## Toxoplasma gondii TGGT1_215430, Uncharacterized protein

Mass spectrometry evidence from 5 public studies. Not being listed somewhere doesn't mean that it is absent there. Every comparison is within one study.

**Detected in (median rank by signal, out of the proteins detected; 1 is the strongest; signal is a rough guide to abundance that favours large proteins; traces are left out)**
tachyzoites  rank 380 of 4400 (3 studies, 320 to 550)
cultured cells  rank 320 of 2600 (1 study)

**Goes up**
cultured human cells | Toxoplasma gondii infection vs uninfected | quantified only in infected (n=6)